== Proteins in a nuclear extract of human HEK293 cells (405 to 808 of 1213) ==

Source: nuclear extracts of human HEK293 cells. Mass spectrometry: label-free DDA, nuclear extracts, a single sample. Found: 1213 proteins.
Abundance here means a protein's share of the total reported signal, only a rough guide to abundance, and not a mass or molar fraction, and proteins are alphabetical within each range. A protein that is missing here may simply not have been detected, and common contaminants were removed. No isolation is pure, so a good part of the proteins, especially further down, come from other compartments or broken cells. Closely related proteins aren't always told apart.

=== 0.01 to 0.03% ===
ABHD10 (Palmitoyl-protein thioesterase ABHD10, mitochondrial): known location: mitochondrion; ACAA2 (3-ketoacyl-CoA thiolase, mitochondrial): known location: mitochondrion; ACLY (ATP-citrate synthase): known location: cytoplasm and cytosol; ACOT13 (Acyl-coenzyme A thioesterase 13): known location: cytoplasm and cytosol; ACTL6A (Actin-like protein 6A): known location: nucleus; ACTR2 (Actin-related protein 2): known location: cytoplasm and cytoskeleton; ACTR3 (Actin-related protein 3): known location: cytoplasm and cytoskeleton; ADA (Adenosine deaminase): known location: cell membrane and cell junction; ALDH18A1 (Delta-1-pyrroline-5-carboxylate synthase): known location: mitochondrion; ANP32B (Acidic leucine-rich nuclear phosphoprotein 32 family member B): known location: nucleus and cytoplasm; ANXA11 (Annexin A11): known location: cytoplasm and melanosome; APEX1 (DNA repair nuclease/redox regulator APEX1): known location: nucleus and nucleolus; ARPC1B (Actin-related protein 2/3 complex subunit 1B): known location: cytoplasm and cytoskeleton; ARPC2 (Actin-related protein 2/3 complex subunit 2): known location: cytoplasm and cytoskeleton; ARPC4 (Actin-related protein 2/3 complex subunit 4): known location: cytoplasm and cytoskeleton; ATIC (Bifunctional purine biosynthesis protein ATIC): known location: cytoplasm and cytosol; BAZ1B (Tyrosine-protein kinase BAZ1B): known location: nucleus; BCCIP (BRCA2 and CDKN1A-interacting protein): known location: nucleus and cytoplasm; BCL11B (B-cell lymphoma/leukemia 11B): known location: nucleus; BRD2 (Bromodomain-containing protein 2): known location: nucleus and chromosome.
BRD3 (Bromodomain-containing protein 3): known location: nucleus and chromosome; BTF3L4 (Transcription factor BTF3 homolog 4); BUD23 (18S rRNA (guanine-N(7))-methyltransferase): known location: nucleus and nucleoplasm; C11orf98 (Uncharacterized protein C11orf98); CANX (Calnexin): known location: endoplasmic reticulum and mitochondrion; CAPRIN1 (Caprin-1): known location: cytoplasm and cytoplasmic ribonucleoprotein granule; CAPZB (F-actin-capping protein subunit beta): known location: cytoplasm and cytoskeleton; CAT (Catalase): known location: peroxisome; CBX1 (Chromobox protein homolog 1): known location: nucleus; CCDC124 (Coiled-coil domain-containing protein 124): known location: cytoplasm and cytoskeleton; CCT7 (T-complex protein 1 subunit eta): known location: cytoplasm; CCT8 (T-complex protein 1 subunit theta): known location: cytoplasm and cytoskeleton; CD2BP2 (CD2 antigen cytoplasmic tail-binding protein 2): known location: cytoplasm and nucleus; CDC37 (Hsp90 co-chaperone Cdc37): known location: cytoplasm; CDC73 (Parafibromin): known location: nucleus; CDK1 (Cyclin-dependent kinase 1): known location: nucleus and cytoplasm; CDK11B/CDK11A (Cyclin-dependent kinase 11B): known location: cytoplasm and nucleus; CDK2 (Cyclin-dependent kinase 2): known location: cytoplasm and cytoskeleton; CFAP20 (Cilia- and flagella-associated protein 20): known location: nucleus and cytoplasm; CHAF1B (Chromatin assembly factor 1 subunit B): known location: nucleus and cytoplasm.
CHAMP1 (Chromosome alignment-maintaining phosphoprotein 1): known location: nucleus and chromosome; CHLSN (Protein cholesin): known location: secreted; CPSF7 (Cleavage and polyadenylation specificity factor subunit 7): known location: nucleus and cytoplasm; CSNK1A1/CSNK1A1L (Casein kinase I isoform alpha): known location: cytoplasm and cytoskeleton; CSTF3 (Cleavage stimulation factor subunit 3): known location: nucleus; CTCF (Transcriptional repressor CTCF): known location: nucleus and nucleoplasm; CTNNBL1 (Beta-catenin-like protein 1): known location: nucleus and cytoplasm; CWC15 (Spliceosome-associated protein CWC15 homolog): known location: nucleus; CYFIP2 (Cytoplasmic FMR1-interacting protein 2): known location: cytoplasm and nucleus; DARS1 (Aspartate--tRNA ligase, cytoplasmic): known location: cytoplasm and cytosol; DDB2 (DNA damage-binding protein 2): known location: nucleus and chromosome; DDX18 (ATP-dependent RNA helicase DDX18): known location: nucleus and nucleolus; DDX39A (ATP-dependent RNA helicase DDX39A): known location: nucleus and cytoplasm; DDX42 (ATP-dependent RNA helicase DDX42): known location: cytoplasm and nucleus; DDX46 (Probable ATP-dependent RNA helicase DDX46): known location: nucleus and cajal body; DECR1 (2,4-dienoyl-CoA reductase [(3E)-enoyl-CoA-producing], mitochondrial): known location: mitochondrion; DNAJB11 (DnaJ homolog subfamily B member 11): known location: endoplasmic reticulum; DNMT1 (DNA (cytosine-5)-methyltransferase 1): known location: nucleus; DPYSL2 (Dihydropyrimidinase-related protein 2): known location: cytoplasm and cytosol; EEF1D (Elongation factor 1-delta): known location: nucleus.
EIF3B (Eukaryotic translation initiation factor 3 subunit B): known location: cytoplasm and stress granule; EIF3C/EIF3CL (Eukaryotic translation initiation factor 3 subunit C): known location: cytoplasm; EIF3D (Eukaryotic translation initiation factor 3 subunit D): known location: cytoplasm; EIF3F (Eukaryotic translation initiation factor 3 subunit F): known location: cytoplasm; EIF3H (Eukaryotic translation initiation factor 3 subunit H): known location: cytoplasm; EIF4B (Eukaryotic translation initiation factor 4B); EIF5B (Eukaryotic translation initiation factor 5B): known location: cytoplasm; EIF6 (Eukaryotic translation initiation factor 6): known location: cytoplasm and nucleus; ERAP1 (Endoplasmic reticulum aminopeptidase 1): known location: endoplasmic reticulum; ERH (Enhancer of rudimentary homolog): known location: nucleus; ERO1A (ERO1-like protein alpha): known location: endoplasmic reticulum and Golgi; ERP29 (Endoplasmic reticulum resident protein 29): known location: endoplasmic reticulum and melanosome; ERP44 (Endoplasmic reticulum resident protein 44): known location: endoplasmic reticulum; ETF1 (Eukaryotic peptide chain release factor subunit 1): known location: cytoplasm; EXOSC3 (Exosome complex component RRP40): known location: cytoplasm and nucleus; EXOSC4 (Exosome complex component RRP41): known location: cytoplasm and nucleus; EXOSC7 (Exosome complex component RRP42): known location: nucleus and nucleolus; EXOSC8 (Exosome complex component RRP43): known location: cytoplasm and nucleus; EZR (Ezrin): known location: apical cell membrane and cell projection; FAM133B/FAM133A (Protein FAM133B).
FAU (Ubiquitin-like FUBI-ribosomal protein eS30 fusion protein): known location: cytoplasm and nucleus; FIP1L1 (Pre-mRNA 3'-end-processing factor FIP1): known location: nucleus; FKBP3 (Peptidyl-prolyl cis-trans isomerase FKBP3): known location: nucleus; FRG1 (Protein FRG1): known location: nucleus and cajal body; FUBP1 (Far upstream element-binding protein 1): known location: nucleus; GABARAPL2 (Gamma-aminobutyric acid receptor-associated protein-like 2): known location: cytoplasmic vesicle and autophagosome; GAR1 (H/ACA ribonucleoprotein complex subunit 1): known location: nucleus and nucleolus; GATD3 (Glutamine amidotransferase-like class 1 domain-containing protein 3, mitochondrial): known location: mitochondrion; GLIPR2 (Golgi-associated plant pathogenesis-related protein 1): known location: Golgi; GLYR1 (Cytokine-like nuclear factor N-PAC): known location: nucleus and chromosome; GMNN (Geminin): known location: cytoplasm and nucleus; GRB2 (Growth factor receptor-bound protein 2): known location: nucleus and cytoplasm; GRPEL1 (GrpE protein homolog 1, mitochondrial): known location: mitochondrion; GRWD1 (Glutamate-rich WD repeat-containing protein 1): known location: nucleus and nucleolus; GSR (Glutathione reductase, mitochondrial): known location: mitochondrion and cytoplasm; GTF2F1 (General transcription factor IIF subunit 1): known location: nucleus; GTF2F2 (General transcription factor IIF subunit 2): known location: nucleus; H2AX/H2AC1 (Histone H2AX): known location: nucleus and chromosome; H2AZ2/H2AZ1 (Histone H2A.V): known location: nucleus and chromosome; HARS1 (Histidine--tRNA ligase, cytoplasmic): known location: cytoplasm.
HCFC1 (Host cell factor 1): known location: cytoplasm and nucleus; HDAC2 (Histone deacetylase 2): known location: nucleus and cytoplasm; HDGFL3 (Hepatoma-derived growth factor-related protein 3): known location: nucleus; HIRIP3 (HIRA-interacting protein 3): known location: nucleus; HK2 (Hexokinase-2): known location: mitochondrion and cytoplasm; HNRNPM (Heterogeneous nuclear ribonucleoprotein M): known location: nucleus and nucleolus; HNRNPUL1 (Heterogeneous nuclear ribonucleoprotein U-like protein 1): known location: nucleus; HSP90AB2P (Putative heat shock protein HSP 90-beta 2): known location: cytoplasm; HYOU1 (Hypoxia up-regulated protein 1): known location: endoplasmic reticulum; IDH2 (Isocitrate dehydrogenase [NADP], mitochondrial): known location: mitochondrion; IGF2BP1 (Insulin-like growth factor 2 mRNA-binding protein 1): known location: nucleus and cytoplasm; IK (Protein Red): known location: nucleus and nucleoplasm; IMPDH2 (Inosine-5'-monophosphate dehydrogenase 2): known location: cytoplasm and nucleus; KHSRP (Far upstream element-binding protein 2): known location: nucleus and cytoplasm; LARP1 (La-related protein 1): known location: cytoplasm and cytoplasmic granule; LIG3 (DNA ligase 3): known location: mitochondrion and nucleus; LRPPRC (Leucine-rich PPR motif-containing protein, mitochondrial): known location: mitochondrion and nucleus; LSM2 (U6 snRNA-associated Sm-like protein LSm2): known location: nucleus; LSM8 (U6 snRNA-associated Sm-like protein LSm8): known location: nucleus; MACROH2A1 (Core histone macro-H2A.1): known location: nucleus and chromosome.
MAGOHB/MAGOH (Protein mago nashi homolog 2): known location: nucleus; MAP4 (Microtubule-associated protein 4): known location: cytoplasm and cytoskeleton; MAPRE1 (Microtubule-associated protein RP/EB family member 1): known location: cytoplasm and cytoskeleton; MECP2 (Methyl-CpG-binding protein 2): known location: nucleus; METAP1 (Methionine aminopeptidase 1): known location: cytoplasm; MRPL44 (Large ribosomal subunit protein mL44): known location: mitochondrion; MRTO4 (mRNA turnover protein 4 homolog): known location: nucleus and nucleolus; MSH2 (DNA mismatch repair protein Msh2): known location: nucleus and chromosome; MTA2 (Metastasis-associated protein MTA2): known location: nucleus; MTHFD1L (Monofunctional C1-tetrahydrofolate synthase, mitochondrial): known location: mitochondrion; MTHFD2 (Bifunctional methylenetetrahydrofolate dehydrogenase/cyclohydrolase, mitochondrial): known location: mitochondrion; MYL12A/MYL12B/MYL9 (Myosin regulatory light chain 12A); MYO18A (Unconventional myosin-XVIIIa): known location: Golgi and cytoplasm; NDEL1 (Nuclear distribution protein nudE-like 1): known location: cytoplasm and cytoskeleton; NIPSNAP1 (Protein NipSnap homolog 1): known location: mitochondrion; NIPSNAP3A (Protein NipSnap homolog 3A): known location: cytoplasm and cytosol; NSFL1C (NSFL1 cofactor p47): known location: nucleus and Golgi; NUDT16L1 (Tudor-interacting repair regulator protein): known location: nucleus; NXF1 (Nuclear RNA export factor 1): known location: nucleus and nucleoplasm; PAFAH1B1 (Platelet-activating factor acetylhydrolase IB subunit beta): known location: cytoplasm and cytoskeleton.
PAICS (Bifunctional phosphoribosylaminoimidazole carboxylase/phosphoribosylaminoimidazole succinocarboxamide synthetase); PAK1IP1 (p21-activated protein kinase-interacting protein 1): known location: nucleus and nucleolus; PCNP (PEST proteolytic signal-containing nuclear protein): known location: nucleus; PDCD6 (Programmed cell death protein 6): known location: endoplasmic reticulum and cytoplasmic vesicle; PDS5A (Sister chromatid cohesion protein PDS5 homolog A): known location: nucleus; PEBP1 (Phosphatidylethanolamine-binding protein 1): known location: cytoplasm; PGAM5 (Serine/threonine-protein phosphatase PGAM5, mitochondrial): known location: mitochondrion; PGD (6-phosphogluconate dehydrogenase, decarboxylating): known location: cytoplasm; PIN1 (Peptidyl-prolyl cis-trans isomerase NIMA-interacting 1): known location: nucleus and cytoplasm; PMPCB (Mitochondrial-processing peptidase subunit beta): known location: mitochondrion; POLDIP3 (Polymerase delta-interacting protein 3): known location: nucleus and cytoplasm; POLR1E (DNA-directed RNA polymerase I subunit RPA49): known location: nucleus and nucleolus; POLR2H (DNA-directed RNA polymerases I, II, and III subunit RPABC3): known location: nucleus and nucleolus; PPA1 (Inorganic pyrophosphatase): known location: cytoplasm; PPIF (Peptidyl-prolyl cis-trans isomerase F, mitochondrial): known location: mitochondrion; PPIG (Peptidyl-prolyl cis-trans isomerase G): known location: nucleus; PPP1CB (Serine/threonine-protein phosphatase PP1-beta catalytic subunit): known location: cytoplasm and nucleus; PPP1CC (Serine/threonine-protein phosphatase PP1-gamma catalytic subunit): known location: cytoplasm and nucleus; PPP1R12A (Protein phosphatase 1 regulatory subunit 12A): known location: cytoplasm and cytoskeleton; PPP1R8 (Nuclear inhibitor of protein phosphatase 1): known location: nucleus and cytoplasm.
PPP2R1A (Serine/threonine-protein phosphatase 2A 65 kDa regulatory subunit A alpha isoform): known location: cytoplasm and nucleus; PRDX2 (Peroxiredoxin-2): known location: cytoplasm; PRMT1 (Protein arginine N-methyltransferase 1): known location: nucleus and nucleoplasm; PRPF4 (U4/U6 small nuclear ribonucleoprotein Prp4): known location: nucleus; PSMB2 (Proteasome subunit beta type-2): known location: cytoplasm and nucleus; PSMB3 (Proteasome subunit beta type-3): known location: cytoplasm and nucleus; PSMB4 (Proteasome subunit beta type-4): known location: cytoplasm and nucleus; PSMB5 (Proteasome subunit beta type-5): known location: cytoplasm and nucleus; PSMB6 (Proteasome subunit beta type-6): known location: cytoplasm and nucleus; PSMB8 (Proteasome subunit beta type-8): known location: cytoplasm and nucleus; PSMC4 (26S proteasome regulatory subunit 6B): known location: cytoplasm and nucleus; PSMD2 (26S proteasome non-ATPase regulatory subunit 2); PSMD7 (26S proteasome non-ATPase regulatory subunit 7); PUF60 (Poly(U)-binding-splicing factor PUF60): known location: nucleus; PWP1 (Periodic tryptophan protein 1 homolog): known location: nucleus and nucleolus; PYCR1 (Pyrroline-5-carboxylate reductase 1, mitochondrial): known location: mitochondrion; RAD23A (UV excision repair protein RAD23 homolog A): known location: nucleus; RAD23B (UV excision repair protein RAD23 homolog B): known location: nucleus and cytoplasm; RAE1 (mRNA export factor RAE1): known location: cytoplasm and nucleus; RBBP7 (Histone-binding protein RBBP7): known location: nucleus.
RBM15 (RNA-binding protein 15): known location: nucleus and nucleoplasm; RBM17 (Splicing factor 45): known location: nucleus; RBM8A (RNA-binding protein 8A): known location: nucleus and cytoplasm; RBPJ (Recombining binding protein suppressor of hairless): known location: nucleus and cytoplasm; RFC1 (Replication factor C subunit 1): known location: nucleus; RPL10A (Large ribosomal subunit protein uL1): known location: cytoplasm; RPL12 (Large ribosomal subunit protein uL11): known location: cytoplasm; RPL15 (Large ribosomal subunit protein eL15): known location: cytoplasm; RPL29 (Large ribosomal subunit protein eL29): known location: cytoplasm; RPL31 (Large ribosomal subunit protein eL31): known location: cytoplasm; RPL4 (Large ribosomal subunit protein uL4): known location: cytoplasm; RPLP0 (Large ribosomal subunit protein uL10): known location: nucleus and cytoplasm; RPLP2 (Large ribosomal subunit protein P2); RPRD1B (Regulation of nuclear pre-mRNA domain-containing protein 1B): known location: nucleus; RPS10 (Small ribosomal subunit protein eS10): known location: cytoplasm and nucleus; RPS11 (Small ribosomal subunit protein uS17): known location: cytoplasm and nucleus; RPS13 (Small ribosomal subunit protein uS15): known location: cytoplasm and nucleus; RPS16 (Small ribosomal subunit protein uS9): known location: cytoplasm and nucleus; RPS17 (Small ribosomal subunit protein eS17): known location: cytoplasm and nucleus; RPS18 (Small ribosomal subunit protein uS13): known location: cytoplasm.
RPS19 (Small ribosomal subunit protein eS19): known location: cytoplasm and nucleus; RPS2 (Small ribosomal subunit protein uS5): known location: cytoplasm and nucleus; RPS6 (Small ribosomal subunit protein eS6): known location: cytoplasm and nucleus; RPS9 (Small ribosomal subunit protein uS4): known location: cytoplasm and nucleus; RRP1B (Ribosomal RNA processing protein 1 homolog B): known location: nucleus and nucleolus; RSBN1 (Lysine-specific demethylase 9): known location: nucleus; RSBN1L (Lysine-specific demethylase RSBN1L): known location: nucleus; SDF2L1 (Stromal cell-derived factor 2-like protein 1): known location: endoplasmic reticulum; SF1 (Splicing factor 1): known location: nucleus; SF3A2 (Splicing factor 3A subunit 2): known location: nucleus; SF3B4 (Splicing factor 3B subunit 4): known location: nucleus; SKP1 (S-phase kinase-associated protein 1); SLC25A5 (ADP/ATP translocase 2): known location: mitochondrion and membrane; SLC25A6 (ADP/ATP translocase 3): known location: mitochondrion and membrane; SLTM (SAFB-like transcription modulator): known location: nucleus; SMC3 (Structural maintenance of chromosomes protein 3): known location: nucleus and chromosome; SMNDC1 (Survival of motor neuron-related-splicing factor 30): known location: nucleus and cajal body; SOD2 (Superoxide dismutase [Mn], mitochondrial): known location: mitochondrion; SP3 (Transcription factor Sp3): known location: nucleus and pml body; SSB (Lupus La protein): known location: nucleus.
STRAP (Serine-threonine kinase receptor-associated protein): known location: cytoplasm and nucleus; STRBP (Spermatid perinuclear RNA-binding protein): known location: cytoplasm; SUZ12 (Polycomb protein SUZ12): known location: nucleus; SYNE1 (Nesprin-1): known location: nucleus and cytoplasm; TCP1 (T-complex protein 1 subunit alpha): known location: cytoplasm and cytosol; TERF2 (Telomeric repeat-binding factor 2): known location: nucleus and chromosome; TERF2IP (Telomeric repeat-binding factor 2-interacting protein 1): known location: nucleus and cytoplasm; THOC7 (THO complex subunit 7): known location: cytoplasm and nucleus; TIA1 (Cytotoxic granule associated RNA binding protein TIA1): known location: nucleus and cytoplasm; TOMM34 (Mitochondrial import receptor subunit TOM34): known location: cytoplasm and mitochondrion; TUBG1/TUBG2 (Tubulin gamma-1 chain): known location: cytoplasm and cytoskeleton; TXNL1 (Thioredoxin-like protein 1): known location: cytoplasm and nucleus; TXNRD1 (Thioredoxin reductase 1, cytoplasmic): known location: cytoplasm and nucleus; UGGT1 (UDP-glucose:glycoprotein glucosyltransferase 1): known location: endoplasmic reticulum; UQCRC2 (Cytochrome b-c1 complex subunit 2, mitochondrial): known location: mitochondrion; USP14 (Ubiquitin carboxyl-terminal hydrolase 14): known location: cytoplasm and cell membrane; USP7 (Ubiquitin carboxyl-terminal hydrolase 7): known location: nucleus and cytoplasm; UTP18 (U3 small nucleolar RNA-associated protein 18 homolog): known location: nucleus and nucleolus; VDAC1 (Non-selective voltage-gated ion channel VDAC1): known location: mitochondrion and cell membrane; VIM (Vimentin): known location: cytoplasm and cytoskeleton.
WDR36 (WD repeat-containing protein 36): known location: nucleus and nucleolus; WTAP (Pre-mRNA-splicing regulator WTAP): known location: nucleus and nucleoplasm; YLPM1 (YLP motif-containing protein 1): known location: nucleus; YTHDF2 (YTH domain-containing family protein 2): known location: cytoplasm and cytosol; YWHAH (14-3-3 protein eta); ZC3H11A (Zinc finger CCCH domain-containing protein 11A): known location: nucleus; ZC3H13 (Zinc finger CCCH domain-containing protein 13): known location: nucleus and nucleoplasm; ZC3H15 (Zinc finger CCCH domain-containing protein 15): known location: cytoplasm and nucleus; ZC3HAV1 (Zinc finger CCCH-type antiviral protein 1): known location: cytoplasm and nucleus; ZFR (Zinc finger RNA-binding protein): known location: nucleus and cytoplasm; ZNF207 (BUB3-interacting and GLEBS motif-containing protein ZNF207): known location: nucleus and chromosome; ZNF326 (DBIRD complex subunit ZNF326): known location: nucleus; ZNF384 (Zinc finger protein 384): known location: nucleus; ZRANB2 (Zinc finger Ran-binding domain-containing protein 2): known location: nucleus.

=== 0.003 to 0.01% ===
ACOX1 (Peroxisomal acyl-coenzyme A oxidase 1): known location: peroxisome; AHCY (Adenosylhomocysteinase): known location: cytoplasm and melanosome; ALKBH5 (RNA demethylase ALKBH5): known location: nucleus; ANXA5 (Annexin A5); ANXA7 (Annexin A7); AP2A2 (AP-2 complex subunit alpha-2): known location: cell membrane and membrane; AP2B1 (AP-2 complex subunit beta): known location: cell membrane and membrane; AQR (RNA helicase aquarius): known location: nucleus and nucleoplasm; ASF1A (Histone chaperone ASF1A): known location: nucleus and chromosome; BAZ1A (Bromodomain adjacent to zinc finger domain protein 1A): known location: nucleus; BRIX1 (Ribosome biogenesis protein BRX1 homolog): known location: nucleus and nucleolus; CAND1 (Cullin-associated NEDD8-dissociated protein 1): known location: cytoplasm and nucleus; CBFB (Core-binding factor subunit beta): known location: nucleus; CHERP (Calcium homeostasis endoplasmic reticulum protein): known location: cytoplasm and perinuclear region; CKAP5 (Cytoskeleton-associated protein 5): known location: cytoplasm and cytoskeleton; CLPB (Mitochondrial disaggregase): known location: mitochondrion; CMSS1 (Protein CMSS1); COPA (Coatomer subunit alpha): known location: cytoplasm and Golgi; CPSF1 (Cleavage and polyadenylation specificity factor subunit 1): known location: nucleus and nucleoplasm; CREB1 (Cyclic AMP-responsive element-binding protein 1): known location: nucleus; CRYBG1 (Beta/gamma crystallin domain-containing protein 1); CRYZ (Quinone oxidoreductase): known location: cytoplasm; CSNK1D/CSNK1E (Casein kinase I isoform delta): known location: cytoplasm and nucleus; CSTF1 (Cleavage stimulation factor subunit 1): known location: nucleus; CTSC (Dipeptidyl peptidase 1): known location: lysosome; CTSD (Cathepsin D): known location: lysosome and melanosome; CUSTOS (Protein CUSTOS): known location: nucleus; CWC27 (Spliceosome-associated protein CWC27 homolog): known location: nucleus.
CYCS (Cytochrome c): known location: mitochondrion; DAZAP1 (DAZ-associated protein 1): known location: cytoplasm and nucleus; DDX24 (ATP-dependent RNA helicase DDX24): known location: cytoplasm and nucleus; DDX41 (Probable ATP-dependent RNA helicase DDX41): known location: nucleus and cytoplasm; DENR (Density-regulated protein): known location: cytoplasm; DHX30 (ATP-dependent RNA helicase DHX30): known location: cytoplasm and mitochondrion; DNAJA2 (DnaJ homolog subfamily A member 2): known location: membrane; DRG1 (Developmentally-regulated GTP-binding protein 1): known location: nucleus and cytoplasm; DSP (Desmoplakin): known location: cell junction and desmosome; EDF1 (Endothelial differentiation-related factor 1): known location: cytoplasm and nucleus; EED (Polycomb protein EED): known location: nucleus and chromosome; EEF1B2 (Elongation factor 1-beta); EIF2A (Eukaryotic translation initiation factor 2A); EIF3G (Eukaryotic translation initiation factor 3 subunit G): known location: cytoplasm and nucleus; EIF3J (Eukaryotic translation initiation factor 3 subunit J): known location: cytoplasm; EXOSC2 (Exosome complex component RRP4): known location: cytoplasm and nucleus; FAM120A (Constitutive coactivator of PPAR-gamma-like protein 1): known location: cytoplasm and cell membrane; FEN1 (Flap endonuclease 1): known location: nucleus and nucleolus; FXR1 (RNA-binding protein FXR1): known location: cytoplasm and cytoplasmic ribonucleoprotein granule; GNAS (Guanine nucleotide-binding protein G(s) subunit alpha isoforms XLas): known location: cell membrane and apical cell membrane; GNL3 (Guanine nucleotide-binding protein-like 3): known location: nucleus and nucleolus; GRSF1 (G-rich sequence factor 1): known location: mitochondrion and cytoplasm; H1-0 (Histone H1.0): known location: nucleus and chromosome; HADHB (Trifunctional enzyme subunit beta, mitochondrial): known location: mitochondrion and endoplasmic reticulum; HIBCH (3-hydroxyisobutyryl-CoA hydrolase, mitochondrial): known location: mitochondrion; HLTF (Helicase-like transcription factor): known location: cytoplasm and nucleus; IKZF1 (DNA-binding protein Ikaros): known location: nucleus and cytoplasm; KDM2A (Lysine-specific demethylase 2A): known location: nucleus and nucleoplasm.
KIF2A (Kinesin-like protein KIF2A): known location: cytoplasm and cytoskeleton; LBR (Delta(14)-sterol reductase LBR): known location: nucleus and endoplasmic reticulum; LSM14A (Protein LSM14 homolog A): known location: cytoplasm and p-body; MAP1S (Microtubule-associated protein 1S): known location: nucleus and cytoplasm; MCTS1/MCTS2 (Malignant T-cell-amplified sequence 1): known location: cytoplasm; MESD (LRP chaperone MESD): known location: endoplasmic reticulum; MORF4L1 (Mortality factor 4-like protein 1): known location: nucleus; MRM3 (rRNA methyltransferase 3, mitochondrial): known location: mitochondrion; MYDGF (Myeloid-derived growth factor): known location: secreted and endoplasmic reticulum; NASP (Nuclear autoantigenic sperm protein): known location: cytoplasm and nucleus; NCBP1 (Nuclear cap-binding protein subunit 1): known location: nucleus and cytoplasm; NKAP (NF-kappa-B-activating protein): known location: nucleus; NMT1 (Glycylpeptide N-tetradecanoyltransferase 1): known location: cytoplasm and cytosol; NOL6 (Nucleolar protein 6): known location: nucleus and nucleolus; NSUN5 (28S rRNA (cytosine-C(5))-methyltransferase): known location: nucleus and nucleolus; NUSAP1 (Nucleolar and spindle-associated protein 1): known location: cytoplasm and nucleus; OLA1 (Obg-like ATPase 1): known location: cytoplasm and nucleus; PALM2AKAP2 (PALM2-AKAP2 fusion protein): known location: apical cell membrane; PAXX (Protein PAXX): known location: nucleus and chromosome; PCBP2 (Poly(rC)-binding protein 2): known location: nucleus and cytoplasm; PHF5A (PHD finger-like domain-containing protein 5A): known location: nucleus; PNKP (Bifunctional polynucleotide phosphatase/kinase): known location: nucleus and chromosome; PNPT1 (Polyribonucleotide nucleotidyltransferase 1, mitochondrial): known location: cytoplasm and mitochondrion; POLR1G (DNA-directed RNA polymerase I subunit RPA34): known location: nucleus and nucleolus; POLR2B (DNA-directed RNA polymerase II subunit RPB2): known location: nucleus; PPA2 (Inorganic pyrophosphatase 2, mitochondrial): known location: mitochondrion; PPIH (Peptidyl-prolyl cis-trans isomerase H): known location: nucleus and cytoplasm; PPP2CA/PPP2CB (Serine/threonine-protein phosphatase 2A catalytic subunit alpha isoform): known location: cytoplasm and nucleus.
PPWD1 (Peptidylprolyl isomerase domain and WD repeat-containing protein 1): known location: nucleus; PQBP1 (Polyglutamine-binding protein 1): known location: nucleus and cytoplasmic granule; PRDX4 (Peroxiredoxin-4): known location: cytoplasm and endoplasmic reticulum; PRMT5 (Protein arginine N-methyltransferase 5): known location: cytoplasm and nucleus; PRPF3 (U4/U6 small nuclear ribonucleoprotein Prp3): known location: nucleus; PRPF31 (U4/U6 small nuclear ribonucleoprotein Prp31): known location: nucleus and cajal body; PRPF38B (Pre-mRNA-splicing factor 38B): known location: nucleus; PRPS1/PRPS2/PRPS1L1 (Ribose-phosphate pyrophosphokinase 1); PSMC1 (26S proteasome regulatory subunit 4): known location: cytoplasm and nucleus; PSMC2 (26S proteasome regulatory subunit 7): known location: cytoplasm; PSMC5 (26S proteasome regulatory subunit 8): known location: cytoplasm and nucleus; PSMD11 (26S proteasome non-ATPase regulatory subunit 11): known location: nucleus and cytoplasm; PSMD3 (26S proteasome non-ATPase regulatory subunit 3); PWP2 (Periodic tryptophan protein 2 homolog): known location: nucleus and nucleolus; RBBP6 (E3 ubiquitin-protein ligase RBBP6): known location: nucleus and nucleolus; RBM10 (RNA-binding protein 10): known location: nucleus; RBM27 (RNA-binding protein 27): known location: cytoplasm and nucleus; RBM28 (RNA-binding protein 28): known location: nucleus and nucleolus; RBM42 (RNA-binding protein 42): known location: nucleus and cytoplasm; RBMX2 (RNA-binding motif protein, X-linked 2): known location: nucleus; RECQL (ATP-dependent DNA helicase Q1): known location: nucleus; RNASEH2B (Ribonuclease H2 subunit B): known location: nucleus; RPL23 (Large ribosomal subunit protein uL14): known location: cytoplasm; RPL26/RPL26L1 (Large ribosomal subunit protein uL24): known location: cytoplasm; RPL27 (Large ribosomal subunit protein eL27): known location: cytoplasm and cytosol; RPL27A (Large ribosomal subunit protein uL15): known location: cytoplasm; RPL30 (Large ribosomal subunit protein eL30): known location: cytoplasm; RPL6 (Large ribosomal subunit protein eL6): known location: cytoplasm and cytosol.
RPL8 (Large ribosomal subunit protein uL2): known location: cytoplasm; RPN2 (Dolichyl-diphosphooligosaccharide--protein glycosyltransferase subunit 2): known location: endoplasmic reticulum; RPS12 (Small ribosomal subunit protein eS12): known location: cytoplasm and nucleus; RPS23 (Small ribosomal subunit protein uS12): known location: cytoplasm and cytosol; RPS28 (Small ribosomal subunit protein eS28): known location: cytoplasm and cytosol; RPS5 (Small ribosomal subunit protein uS7): known location: cytoplasm and nucleus; RRP12 (RRP12-like protein): known location: nucleus and nucleolus; SAP30BP (SAP30-binding protein): known location: nucleus; SCAF11 (Protein SCAF11): known location: nucleus; SELENOH (Selenoprotein H); SF3B5 (Splicing factor 3B subunit 5): known location: nucleus; SMARCC1 (SWI/SNF complex subunit SMARCC1): known location: nucleus and cytoplasm; SMARCC2 (SWI/SNF complex subunit SMARCC2): known location: nucleus; SMARCE1 (SWI/SNF-related matrix-associated actin-dependent regulator of chromatin subfamily E member 1): known location: nucleus; SPIN1 (Spindlin-1): known location: nucleus and nucleolus; SRPK2 (SRSF protein kinase 2): known location: cytoplasm and nucleus; SRSF11 (Serine/arginine-rich splicing factor 11): known location: nucleus; ST13/ST13P5/ST13P4 (Hsc70-interacting protein): known location: cytoplasm; SUMO1/SUMO1P1 (Small ubiquitin-related modifier 1): known location: nucleus and cytoplasm; TALDO1 (Transaldolase): known location: nucleus and cytoplasm; TBL3 (Transducin beta-like protein 3): known location: nucleus and nucleolus; TOE1 (Target of EGR1 protein 1): known location: nucleus and nucleolus; TPM3 (Tropomyosin alpha-3 chain): known location: cytoplasm and cytoskeleton; TRA2A (Transformer-2 protein homolog alpha): known location: nucleus; TRAP1 (Heat shock protein 75 kDa, mitochondrial): known location: mitochondrion; TUBB4B (Tubulin beta-4B chain): known location: cytoplasm and cytoskeleton; TWF2 (Twinfilin-2): known location: cytoplasm and cytoskeleton; TXLNA (Alpha-taxilin).
TXN (Thioredoxin): known location: nucleus and cytoplasm; UQCRC1 (Cytochrome b-c1 complex subunit 1, mitochondrial): known location: mitochondrion; UQCRFS1/UQCRFS1P1 (Cytochrome b-c1 complex subunit Rieske, mitochondrial): known location: mitochondrion; VDAC2 (Non-selective voltage-gated ion channel VDAC2): known location: mitochondrion and membrane; VRK3 (Serine/threonine-protein kinase VRK3): known location: nucleus and cytoplasm; WDR55 (WD repeat-containing protein 55): known location: nucleus and nucleolus; XRCC1 (DNA repair protein XRCC1): known location: nucleus and chromosome; YY1 (Transcriptional repressor protein YY1): known location: nucleus; ZC3H4 (Zinc finger CCCH domain-containing protein 4): known location: chromosome; ZFP91 (E3 ubiquitin-protein ligase ZFP91): known location: nucleus.